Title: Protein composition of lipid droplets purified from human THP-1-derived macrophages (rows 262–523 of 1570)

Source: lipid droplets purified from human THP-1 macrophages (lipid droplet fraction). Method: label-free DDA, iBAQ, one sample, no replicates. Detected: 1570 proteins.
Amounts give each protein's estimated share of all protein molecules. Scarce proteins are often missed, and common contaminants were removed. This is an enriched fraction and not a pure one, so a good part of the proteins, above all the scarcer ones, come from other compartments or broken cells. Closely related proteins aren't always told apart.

ITGB5 (Integrin beta-5): 0.04%, usual location: cell membrane; LAMP1 (Lysosome-associated membrane glycoprotein 1): 0.04%, usual location: lysosome and endosome membrane; TMEM109 (Voltage-gated monoatomic cation channel TMEM109): 0.04%, usual location: nucleus and endoplasmic reticulum; PCBP2 (Poly(rC)-binding protein 2): 0.04%, usual location: nucleus and cytoplasm; ERMP1 (Endoplasmic reticulum metallopeptidase 1): 0.04%, usual location: endoplasmic reticulum; CNPY2 (Protein canopy homolog 2): 0.039%, usual location: endoplasmic reticulum; PRDX3 (Thioredoxin-dependent peroxide reductase, mitochondrial): 0.039%, usual location: mitochondrion and cytoplasm; PDCD6IP (Programmed cell death 6-interacting protein): 0.038%, usual location: cytoplasm and cytosol; TUBB (Tubulin beta chain): 0.038%, usual location: cytoplasm and cytoskeleton; SH3GLB1 (Endophilin-B1): 0.038%, usual location: cytoplasm and Golgi; DHRS7 (Dehydrogenase/reductase SDR family member 7): 0.038%, usual location: endoplasmic reticulum; TSPO (Translocator protein): 0.038%, usual location: mitochondrion; HLA-A (HLA class I histocompatibility antigen, A alpha chain): 0.037%, usual location: cell membrane and endoplasmic reticulum; TBL2 (Transducin beta-like protein 2): 0.037%; DNAJB11 (DnaJ homolog subfamily B member 11): 0.037%, usual location: endoplasmic reticulum; ARL8B (ADP-ribosylation factor-like protein 8B): 0.036%, usual location: late endosome membrane and lysosome; DHCR7 (7-dehydrocholesterol reductase): 0.036%, usual location: endoplasmic reticulum; HSPA6/HSPA7 (Heat shock 70 kDa protein 6): 0.036%; DHCR24 (Delta(24)-sterol reductase): 0.035%, usual location: endoplasmic reticulum and Golgi; RPL17 (Large ribosomal subunit protein uL22): 0.035%, usual location: cytoplasm; GSTK1 (Glutathione S-transferase kappa 1): 0.035%, usual location: peroxisome; YKT6 (Synaptobrevin homolog YKT6): 0.035%, usual location: cytoplasm and cytosol; PHGDH (D-3-phosphoglycerate dehydrogenase): 0.035%; RCN1 (Reticulocalbin-1): 0.035%, usual location: endoplasmic reticulum; ERGIC1 (Endoplasmic reticulum-Golgi intermediate compartment protein 1): 0.034%, usual location: endoplasmic reticulum and Golgi; MLEC (Malectin): 0.034%, usual location: endoplasmic reticulum; SSR1 (Translocon-associated protein subunit alpha): 0.034%, usual location: endoplasmic reticulum.
GNG5 (Guanine nucleotide-binding protein G(I)/G(S)/G(O) subunit gamma-5): 0.034%, usual location: cell membrane; ANPEP (Aminopeptidase N): 0.034%, usual location: cell membrane; SURF4 (Surfeit locus protein 4): 0.033%, usual location: endoplasmic reticulum and Golgi; TLN1 (Talin-1): 0.033%, usual location: cell projection and ruffle membrane; CYBC1 (Cytochrome b-245 chaperone 1): 0.033%, usual location: endoplasmic reticulum; HSD3B7 (3 beta-hydroxysteroid dehydrogenase type 7): 0.033%, usual location: endoplasmic reticulum; CERS2 (Ceramide synthase 2): 0.033%, usual location: endoplasmic reticulum; RPL37A (Large ribosomal subunit protein eL43): 0.033%, usual location: cytoplasm; SSR4 (Translocon-associated protein subunit delta): 0.032%, usual location: endoplasmic reticulum; NDUFA11 (NADH dehydrogenase [ubiquinone] 1 alpha subcomplex subunit 11): 0.032%, usual location: mitochondrion; CLTC (Clathrin heavy chain 1): 0.032%, usual location: cytoplasmic vesicle membrane and membrane; TUBB6 (Tubulin beta-6 chain): 0.032%, usual location: cytoplasm and cytoskeleton; TMED2 (Transmembrane emp24 domain-containing protein 2): 0.032%, usual location: cytoplasmic vesicle membrane and cytoplasmic vesicle; PGRMC2 (Membrane-associated progesterone receptor component 2): 0.032%, usual location: membrane and nucleus; MESD (LRP chaperone MESD): 0.032%, usual location: endoplasmic reticulum; FDFT1 (Squalene synthase): 0.032%, usual location: endoplasmic reticulum; RPS6 (Small ribosomal subunit protein eS6): 0.031%, usual location: cytoplasm and nucleus; ADPGK (ADP-dependent glucokinase): 0.03%, usual location: secreted; SCAMP3 (Secretory carrier-associated membrane protein 3): 0.03%, usual location: membrane; PNPLA3 (1-acylglycerol-3-phosphate O-acyltransferase PNPLA3): 0.03%, usual location: membrane and lipid droplet; DERL1 (Derlin-1): 0.03%, usual location: endoplasmic reticulum; AHSA1 (Activator of 90 kDa heat shock protein ATPase homolog 1): 0.03%, usual location: cytoplasm and cytosol; NUDT4B (Diphosphoinositol polyphosphate phosphohydrolase NUDT4B): 0.03%, usual location: cytoplasm; CYRIB (CYFIP-related Rac1 interactor B): 0.029%, usual location: membrane and mitochondrion; UQCRQ (Cytochrome b-c1 complex subunit 8): 0.029%, usual location: mitochondrion; RPS26/RPS26P11 (Small ribosomal subunit protein eS26): 0.029%, usual location: cytoplasm and cytosol; CALU (Calumenin): 0.029%, usual location: endoplasmic reticulum and Golgi.
SNX3 (Sorting nexin-3): 0.029%, usual location: early endosome and cytoplasmic vesicle; MOB1A/MOB1B (MOB kinase activator 1A): 0.029%; SLC25A5 (ADP/ATP translocase 2): 0.029%, usual location: mitochondrion and membrane; ARHGAP1 (Rho GTPase-activating protein 1): 0.029%, usual location: cytoplasm; CD99 (CD99 antigen): 0.028%, usual location: membrane; CHMP4A (Charged multivesicular body protein 4A): 0.028%; ERAP1 (Endoplasmic reticulum aminopeptidase 1): 0.028%, usual location: endoplasmic reticulum; RDH11 (Retinol dehydrogenase 11): 0.027%, usual location: endoplasmic reticulum; BSG (Basigin): 0.027%, usual location: melanosome and cell membrane; SEC11A (Signal peptidase complex catalytic subunit SEC11A): 0.027%, usual location: endoplasmic reticulum; TUBA1A/TUBA3D/TUBA3C/… (Tubulin alpha-1A chain): 0.027%, usual location: cytoplasm and cytoskeleton; ESYT2 (Extended synaptotagmin-2): 0.027%, usual location: cell membrane and endoplasmic reticulum; TAP1 (Antigen peptide transporter 1): 0.027%, usual location: endoplasmic reticulum; ITGB1 (Integrin beta-1): 0.027%, usual location: cell membrane and cell projection; GABARAP/GABARAPL1 (Gamma-aminobutyric acid receptor-associated protein): 0.027%, usual location: cytoplasmic vesicle and autophagosome membrane; VAPB (Vesicle-associated membrane protein-associated protein B/C): 0.026%, usual location: endoplasmic reticulum; MGST2 (Microsomal glutathione S-transferase 2): 0.026%, usual location: endoplasmic reticulum and microsome membrane; ATP5F1C (ATP synthase F(1) complex subunit gamma, mitochondrial): 0.026%, usual location: mitochondrion; ATL3 (Atlastin-3): 0.026%, usual location: endoplasmic reticulum; NPC2 (NPC intracellular cholesterol transporter 2): 0.026%, usual location: secreted and endoplasmic reticulum; SQOR (Sulfide:quinone oxidoreductase, mitochondrial): 0.026%, usual location: mitochondrion; ALG2 (Alpha-1,3/1,6-mannosyltransferase ALG2): 0.025%, usual location: endoplasmic reticulum; PCYOX1L (Prenylcysteine oxidase 1-like): 0.025%, usual location: secreted; AGPS (Alkyldihydroxyacetonephosphate synthase, peroxisomal): 0.025%, usual location: peroxisome; RTN1 (Reticulon-1): 0.024%, usual location: endoplasmic reticulum and Golgi; NSF (Vesicle-fusing ATPase): 0.024%, usual location: cytoplasm; CCDC47 (PAT complex subunit CCDC47): 0.024%, usual location: endoplasmic reticulum and rough endoplasmic reticulum membrane.
IL1B (Interleukin-1 beta): 0.024%, usual location: cytoplasm and cytosol; MOGS (Mannosyl-oligosaccharide glucosidase): 0.023%, usual location: endoplasmic reticulum; DDRGK1 (DDRGK domain-containing protein 1): 0.023%, usual location: endoplasmic reticulum; TAP2 (Antigen peptide transporter 2): 0.023%, usual location: endoplasmic reticulum; CNN2 (Calponin-2): 0.023%; PPP2R1A (Serine/threonine-protein phosphatase 2A 65 kDa regulatory subunit A alpha isoform): 0.023%, usual location: cytoplasm and nucleus; UBE2D3 (Ubiquitin-conjugating enzyme E2 D3): 0.023%, usual location: cell membrane and endosome membrane; ZNG1A/ZNG1B/ZNG1E/… (Zinc-regulated GTPase metalloprotein activator 1A): 0.023%, usual location: nucleus; PTPN1 (Tyrosine-protein phosphatase non-receptor type 1): 0.023%, usual location: endoplasmic reticulum; GNAI3 (Guanine nucleotide-binding protein G(i) subunit alpha-3): 0.023%, usual location: cytoplasm and cell membrane; DPM1 (Dolichol-phosphate mannosyltransferase subunit 1): 0.023%, usual location: endoplasmic reticulum; VCP (Transitional endoplasmic reticulum ATPase): 0.023%, usual location: cytoplasm and cytosol; LAMTOR4 (Ragulator complex protein LAMTOR4): 0.022%, usual location: lysosome; NAPA (Alpha-soluble NSF attachment protein): 0.022%, usual location: cell membrane; LMNB1 (Lamin-B1): 0.022%, usual location: nucleus; NENF (Neudesin): 0.022%, usual location: secreted and extracellular space; TPRG1L (Tumor protein p63-regulated gene 1-like protein): 0.022%, usual location: cytoplasmic vesicle and secretory vesicle; TRAM1 (Translocating chain-associated membrane protein 1): 0.022%, usual location: endoplasmic reticulum; ACAA1 (3-ketoacyl-CoA thiolase, peroxisomal): 0.021%, usual location: peroxisome; EFHD2 (EF-hand domain-containing protein D2): 0.021%, usual location: membrane raft; DIAPH1 (Protein diaphanous homolog 1): 0.021%, usual location: cell membrane and cell projection; ABHD16A (Phosphatidylserine lipase ABHD16A): 0.021%, usual location: membrane; GET3 (ATPase GET3): 0.021%, usual location: cytoplasm and endoplasmic reticulum; DNAJC3 (DnaJ homolog subfamily C member 3): 0.021%, usual location: endoplasmic reticulum; TXNDC5 (Thioredoxin domain-containing protein 5): 0.021%, usual location: endoplasmic reticulum; RPS27L (Ribosomal protein eS27-like): 0.021%; ARL1 (ADP-ribosylation factor-like protein 1): 0.021%, usual location: Golgi and membrane.
PTDSS1 (Phosphatidylserine synthase 1): 0.021%, usual location: endoplasmic reticulum; CD53 (Leukocyte surface antigen CD53): 0.021%, usual location: cell membrane and cell junction; DNAJC5 (DnaJ homolog subfamily C member 5): 0.021%, usual location: cytoplasm and cytosol; ICAM1 (Intercellular adhesion molecule 1): 0.021%, usual location: membrane; MPDU1 (Mannose-P-dolichol utilization defect 1 protein): 0.021%, usual location: membrane; ZW10 (Centromere/kinetochore protein zw10 homolog): 0.021%, usual location: cytoplasm and endoplasmic reticulum; SFN (14-3-3 protein sigma): 0.021%, usual location: cytoplasm and nucleus; ABHD12 (Lysophosphatidylserine lipase ABHD12): 0.02%, usual location: endoplasmic reticulum; FAR1 (Fatty acyl-CoA reductase 1): 0.02%, usual location: peroxisome; ARCN1 (Coatomer subunit delta): 0.02%, usual location: cytoplasm and Golgi; UQCRC2 (Cytochrome b-c1 complex subunit 2, mitochondrial): 0.02%, usual location: mitochondrion; HMOX2 (Heme oxygenase 2): 0.02%, usual location: microsome membrane and endoplasmic reticulum; UGGT1 (UDP-glucose:glycoprotein glucosyltransferase 1): 0.02%, usual location: endoplasmic reticulum; LRPAP1 (Alpha-2-macroglobulin receptor-associated protein): 0.02%, usual location: rough endoplasmic reticulum lumen and endoplasmic reticulum; CCL20 (C-C motif chemokine 20): 0.019%, usual location: secreted; NCLN (BOS complex subunit NCLN): 0.019%, usual location: endoplasmic reticulum; RALA (Ras-related protein Ral-A): 0.019%, usual location: cell membrane and cleavage furrow; PCYOX1 (Prenylcysteine oxidase 1): 0.019%, usual location: lysosome; P3H1 (Prolyl 3-hydroxylase 1): 0.019%, usual location: endoplasmic reticulum and secreted; ATP6V0C (V-type proton ATPase 16 kDa proteolipid subunit c): 0.019%, usual location: cytoplasmic vesicle and clathrin-coated vesicle membrane; FBXL20 (F-box/LRR-repeat protein 20): 0.019%, usual location: cytoplasm; UQCRC1 (Cytochrome b-c1 complex subunit 1, mitochondrial): 0.019%, usual location: mitochondrion; VKORC1 (Vitamin K epoxide reductase complex subunit 1): 0.019%, usual location: endoplasmic reticulum; ILK (Scaffold protein ILK): 0.019%, usual location: cell junction and focal adhesion; STX12 (Syntaxin-12): 0.019%, usual location: endosome membrane and Golgi; FAU (Ubiquitin-like FUBI-ribosomal protein eS30 fusion protein): 0.018%, usual location: cytoplasm and nucleus; GTPBP3 (5-taurinomethyluridine-[tRNA] synthase subunit GTPB3, mitochondrial): 0.018%, usual location: mitochondrion and cytoplasm.
COPA (Coatomer subunit alpha): 0.018%, usual location: cytoplasm and Golgi; ATP5PB (ATP synthase peripheral stalk subunit b, mitochondrial): 0.018%, usual location: mitochondrion; CHI3L1 (Chitinase-3-like protein 1): 0.018%, usual location: secreted and extracellular space; TMEM205 (Transmembrane protein 205): 0.018%, usual location: membrane; NCSTN (Nicastrin): 0.018%, usual location: membrane and cytoplasmic vesicle membrane; FIS1 (Mitochondrial fission 1 protein): 0.018%, usual location: mitochondrion and peroxisome; SLC25A1 (Tricarboxylate transport protein, mitochondrial): 0.017%, usual location: mitochondrion; DNM1L (Dynamin-1-like protein): 0.017%, usual location: cytoplasm and cytosol; RDH14 (Retinol dehydrogenase 14): 0.017%; RAB12 (Ras-related protein Rab-12): 0.017%, usual location: recycling endosome membrane and lysosome; GOLT1B (Vesicle transport protein GOT1B): 0.017%, usual location: Golgi; KPNB1 (Importin subunit beta-1): 0.017%, usual location: cytoplasm and nucleus; JAGN1 (Protein jagunal homolog 1): 0.017%, usual location: endoplasmic reticulum; TMED7 (Transmembrane emp24 domain-containing protein 7): 0.017%, usual location: endoplasmic reticulum and Golgi; APMAP (Adipocyte plasma membrane-associated protein): 0.017%, usual location: membrane; COPB1 (Coatomer subunit beta): 0.017%, usual location: cytoplasm and Golgi; TMEM167A (Protein kish-A): 0.017%, usual location: Golgi; IPO5 (Importin-5): 0.016%, usual location: cytoplasm and nucleus; HEXB (Beta-hexosaminidase subunit beta): 0.016%, usual location: lysosome and cytoplasmic vesicle; SYNGR2 (Synaptogyrin-2): 0.016%, usual location: cytoplasmic vesicle membrane and cytoplasmic vesicle; ANAPC5 (Anaphase-promoting complex subunit 5): 0.016%, usual location: nucleus and cytoplasm; SELENOF (Selenoprotein F): 0.016%, usual location: endoplasmic reticulum; COLGALT1 (Procollagen galactosyltransferase 1): 0.016%, usual location: endoplasmic reticulum; CHMP6 (Charged multivesicular body protein 6): 0.016%, usual location: endomembrane system and endosome membrane; BAG2 (BAG family molecular chaperone regulator 2): 0.016%; AIFM2 (Ferroptosis suppressor protein 1): 0.016%, usual location: lipid droplet and cell membrane; CYB5B (Cytochrome b5 type B): 0.016%, usual location: mitochondrion.
LITAF (Lipopolysaccharide-induced tumor necrosis factor-alpha factor): 0.016%, usual location: cytoplasm and nucleus; SPART (Spartin): 0.016%, usual location: cytoplasm and midbody; APH1A (Gamma-secretase subunit APH-1A): 0.016%, usual location: endoplasmic reticulum and Golgi; RAB24 (Ras-related protein Rab-24): 0.016%, usual location: cytoplasm and cytosol; PEX11B (Peroxisomal membrane protein 11B): 0.015%, usual location: peroxisome; PLA2G4A (Cytosolic phospholipase A2): 0.015%, usual location: cytoplasm and Golgi; CD9 (CD9 antigen): 0.015%, usual location: cell membrane and membrane; SKP1 (S-phase kinase-associated protein 1): 0.015%; SUMF2 (Inactive C-alpha-formylglycine-generating enzyme 2): 0.015%, usual location: endoplasmic reticulum; FASN (Fatty acid synthase): 0.015%, usual location: cytoplasm and melanosome; COPG1 (Coatomer subunit gamma-1): 0.015%, usual location: cytoplasm and Golgi; NOMO1 (BOS complex subunit NOMO1): 0.015%, usual location: endoplasmic reticulum; FAM177A1 (Protein FAM177A1): 0.015%; MSR1 (Macrophage scavenger receptor types I and II): 0.015%, usual location: membrane; PDCD6 (Programmed cell death protein 6): 0.015%, usual location: endoplasmic reticulum and cytoplasmic vesicle; CD81 (CD81 antigen): 0.015%, usual location: cell membrane and basolateral cell membrane; PAK2 (Serine/threonine-protein kinase PAK 2): 0.014%, usual location: cytoplasm and nucleus; PISD (Phosphatidylserine decarboxylase proenzyme, mitochondrial): 0.014%, usual location: mitochondrion and cytoplasm; XPO1 (Exportin-1): 0.014%, usual location: cytoplasm and nucleus; SCD (Stearoyl-CoA desaturase): 0.014%, usual location: endoplasmic reticulum; HMGCR (3-hydroxy-3-methylglutaryl-coenzyme A reductase): 0.014%, usual location: endoplasmic reticulum and peroxisome; CA12 (Carbonic anhydrase 12): 0.014%, usual location: membrane and cell membrane; ATP13A1 (Endoplasmic reticulum transmembrane helix translocase): 0.014%, usual location: endoplasmic reticulum; STOM (Stomatin): 0.014%, usual location: cell membrane and cytoplasm; FKBP8 (Peptidyl-prolyl cis-trans isomerase FKBP8): 0.014%, usual location: mitochondrion; TASOR2 (Protein TASOR 2): 0.014%; CFAP20 (Cilia- and flagella-associated protein 20): 0.014%, usual location: nucleus and cytoplasm.
CHID1 (Chitinase domain-containing protein 1): 0.014%, usual location: secreted and lysosome; NIBAN1 (Protein Niban 1): 0.014%, usual location: cytoplasm and membrane; KTN1 (Kinectin): 0.014%, usual location: endoplasmic reticulum; ATP1A1 (Sodium/potassium-transporting ATPase subunit alpha-1): 0.014%, usual location: cell membrane and basolateral cell membrane; MAP2K2 (Dual specificity mitogen-activated protein kinase kinase 2): 0.014%, usual location: cytoplasm and membrane; CDK5RAP3 (CDK5 regulatory subunit-associated protein 3): 0.014%, usual location: endoplasmic reticulum and cytoplasm; SAR1A (Small COPII coat GTPase SAR1A): 0.013%, usual location: endoplasmic reticulum and Golgi; GABARAPL2 (Gamma-aminobutyric acid receptor-associated protein-like 2): 0.013%, usual location: cytoplasmic vesicle and autophagosome; PGS1 (CDP-diacylglycerol--glycerol-3-phosphate 3-phosphatidyltransferase, mitochondrial): 0.013%, usual location: mitochondrion; HINT3 (Adenosine 5'-monophosphoramidase HINT3): 0.013%, usual location: cytoplasm and nucleus; NBAS (NBAS subunit of NRZ tethering complex): 0.013%, usual location: cytoplasm and endoplasmic reticulum; ATP5F1D (ATP synthase F(1) complex subunit delta, mitochondrial): 0.013%, usual location: mitochondrion; ATP5PD (ATP synthase peripheral stalk subunit d, mitochondrial): 0.013%, usual location: mitochondrion; MBLAC2 (Acyl-coenzyme A thioesterase MBLAC2): 0.013%, usual location: endoplasmic reticulum and cell membrane; RAB2B (Ras-related protein Rab-2B): 0.013%, usual location: cell membrane and endoplasmic reticulum; NOP2 (28S rRNA (cytosine(4447)-C(5))-methyltransferase): 0.013%, usual location: nucleus and nucleolus; SLC67A1 (Solute carrier family 67 member A1): 0.013%, usual location: apical cell membrane; APBB1IP (Amyloid beta A4 precursor protein-binding family B member 1-interacting protein): 0.013%, usual location: cell membrane and cell projection; MPC2 (Mitochondrial pyruvate carrier 2): 0.013%, usual location: mitochondrion; POLR1C (DNA-directed RNA polymerases I and III subunit RPAC1): 0.013%, usual location: nucleus and nucleolus; TMX2 (Thioredoxin-related transmembrane protein 2): 0.013%, usual location: endoplasmic reticulum and mitochondrion; COPE (Coatomer subunit epsilon): 0.013%, usual location: cytoplasm and Golgi; USP14 (Ubiquitin carboxyl-terminal hydrolase 14): 0.013%, usual location: cytoplasm and cell membrane; NUCB1 (Nucleobindin-1): 0.012%, usual location: Golgi and cytoplasm; LPL (Lipoprotein lipase): 0.012%, usual location: cell membrane and secreted; GUSB (Beta-glucuronidase): 0.012%, usual location: lysosome; GDF15 (Growth/differentiation factor 15): 0.012%, usual location: secreted.
UFL1 (E3 UFM1-protein ligase 1): 0.012%, usual location: endoplasmic reticulum and cytoplasm; TEX264 (Testis-expressed protein 264): 0.012%, usual location: endoplasmic reticulum and cytoplasmic vesicle; VTA1 (Vacuolar protein sorting-associated protein VTA1 homolog): 0.012%, usual location: cytoplasm and endosome membrane; NUCB2 (Nucleobindin-2): 0.012%, usual location: Golgi and membrane; SEC62 (Translocation protein SEC62): 0.012%, usual location: endoplasmic reticulum; RUFY1 (RUN and FYVE domain-containing protein 1): 0.012%, usual location: early endosome membrane; EMG1 (Ribosomal RNA small subunit methyltransferase NEP1): 0.012%, usual location: nucleus and nucleolus; PREB (Guanine nucleotide-exchange factor SEC12): 0.012%, usual location: endoplasmic reticulum and nucleus; RTN3 (Reticulon-3): 0.012%, usual location: endoplasmic reticulum and Golgi; GPAT4 (Glycerol-3-phosphate acyltransferase 4): 0.012%, usual location: endoplasmic reticulum; LAMP2 (Lysosome-associated membrane glycoprotein 2): 0.012%, usual location: lysosome and endosome membrane; MBOAT7 (Membrane-bound acylglycerophosphatidylinositol O-acyltransferase MBOAT7): 0.012%, usual location: endoplasmic reticulum; NCEH1 (Neutral cholesterol ester hydrolase 1): 0.011%, usual location: cell membrane and microsome; PPM1B (Protein phosphatase 1B): 0.011%, usual location: cytoplasm and cytosol; SFXN3 (Sideroflexin-3): 0.011%, usual location: mitochondrion; BNIP1 (Vesicle transport protein SEC20): 0.011%, usual location: endoplasmic reticulum and mitochondrion; SEC63 (Translocation protein SEC63 homolog): 0.011%, usual location: endoplasmic reticulum; TOR1A (Torsin-1A): 0.011%, usual location: endoplasmic reticulum and nucleus; NME3 (Nucleoside diphosphate kinase 3): 0.011%, usual location: mitochondrion and cytoplasm; TNS3 (Tensin-3): 0.011%, usual location: cell junction and focal adhesion; GPAT3 (Glycerol-3-phosphate acyltransferase 3): 0.011%, usual location: endoplasmic reticulum; STIM1 (Stromal interaction molecule 1): 0.011%, usual location: cell membrane and endoplasmic reticulum; DNAJB6 (DnaJ homolog subfamily B member 6): 0.011%, usual location: cytoplasm and perinuclear region; GRN (Progranulin): 0.011%, usual location: secreted and lysosome; SEL1L (Protein sel-1 homolog 1): 0.011%, usual location: endoplasmic reticulum; TMX3 (Protein disulfide-isomerase TMX3): 0.011%, usual location: endoplasmic reticulum; ATP5MG (ATP synthase F(0) complex subunit g, mitochondrial): 0.011%, usual location: mitochondrion.
IQSEC1/IQSEC2 (IQ motif and SEC7 domain-containing protein 1): 0.011%, usual location: cytoplasm and nucleus; SYVN1 (E3 ubiquitin-protein ligase synoviolin): 0.011%, usual location: endoplasmic reticulum; EPHX1 (Epoxide hydrolase 1): 0.011%, usual location: microsome membrane and endoplasmic reticulum; APOL2 (Apolipoprotein L2): 0.011%, usual location: cytoplasm; CAND1 (Cullin-associated NEDD8-dissociated protein 1): 0.011%, usual location: cytoplasm and nucleus; TMEM43 (Transmembrane protein 43): 0.011%, usual location: endoplasmic reticulum and nucleus; DPAGT1 (UDP-N-acetylglucosamine--dolichyl-phosphate N-acetylglucosaminephosphotransferase): 0.011%, usual location: endoplasmic reticulum; DESI2 (Deubiquitinase DESI2): 0.011%, usual location: cytoplasm; POFUT1 (GDP-fucose protein O-fucosyltransferase 1): 0.011%, usual location: endoplasmic reticulum; SYPL1 (Synaptophysin like 1): 0.011%; RAB3D (Ras-related protein Rab-3D): 0.011%, usual location: cell membrane; SLC30A7 (Zinc transporter 7): 0.01%, usual location: Golgi and cytoplasmic vesicle; MAGT1 (Dolichyl-diphosphooligosaccharide--protein glycosyltransferase subunit MAGT1): 0.01%, usual location: cell membrane and endoplasmic reticulum; ABCD1 (ATP-binding cassette sub-family D member 1): 0.01%, usual location: peroxisome and mitochondrion; AP2B1 (AP-2 complex subunit beta): 0.01%, usual location: cell membrane and membrane; SLC25A24 (Mitochondrial adenyl nucleotide antiporter SLC25A24): 0.01%, usual location: mitochondrion; RAP2B (Ras-related protein Rap-2b): 0.01%, usual location: recycling endosome membrane; GLIPR2 (Golgi-associated plant pathogenesis-related protein 1): 0.01%, usual location: Golgi; CYBB (NADPH oxidase 2): 0.01%, usual location: cell membrane.